**DG 26:0**

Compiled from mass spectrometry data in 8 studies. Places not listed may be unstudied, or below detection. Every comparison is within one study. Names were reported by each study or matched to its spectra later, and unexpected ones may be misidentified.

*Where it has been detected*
* head (Drosophila melanogaster)  1 study
* blood plasma (Homo sapiens)  1 study
* blood serum (Homo sapiens)  1 study
* subcutaneous adipose tissue (Homo sapiens)  1 study
* jejunum lumen (Homo sapiens)  1 study
* epididymal adipose tissue (Mus musculus)  1 study
* distal colon (Rattus norvegicus)  1 study

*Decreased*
* colon of rats; fish oil vs control: 2.5x (n=3)